## Rattus norvegicus Pkib (cAMP-dependent protein kinase inhibitor beta) [Q8R4R3]

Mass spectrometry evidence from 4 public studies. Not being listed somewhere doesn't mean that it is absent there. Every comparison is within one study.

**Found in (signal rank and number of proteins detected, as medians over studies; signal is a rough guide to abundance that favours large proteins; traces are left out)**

- testis [no. 2200 of 4400 (2 studies)]
- hippocampus [no. 3300 of 6800 (2 studies, 2400 to 4200)]

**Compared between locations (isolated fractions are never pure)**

- Rattus norvegicus | testis vs kidney | quantified only in testis (n=4)